Daphnia magna Dystrophin-like protein (APZ42_032597)

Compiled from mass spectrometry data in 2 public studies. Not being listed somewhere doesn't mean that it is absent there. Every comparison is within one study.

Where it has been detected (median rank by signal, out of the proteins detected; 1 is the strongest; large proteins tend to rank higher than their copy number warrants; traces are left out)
* whole organism | no. 1300 of 2300 (1 study)
* gut | no. 1900 of 5000 (1 study)
* whole body | no. 2400 of 4400 (1 study)